Cricetulus griseus I79_021583 (Lysosome membrane protein 2)

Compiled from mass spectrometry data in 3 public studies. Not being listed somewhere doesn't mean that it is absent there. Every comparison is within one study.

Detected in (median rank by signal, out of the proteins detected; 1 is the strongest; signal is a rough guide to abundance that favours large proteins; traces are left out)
- CHO-K1GS cells | no. 1500 of 4700 (1 study)
- CHO-K1 cells | no. 3200 of 5000 (2 studies, 2700 to 3800)

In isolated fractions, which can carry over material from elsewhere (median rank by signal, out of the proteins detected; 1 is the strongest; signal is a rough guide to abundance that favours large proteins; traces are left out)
- CHO cells, subcellular fractions pooled | no. 1100 of 4600 (1 study)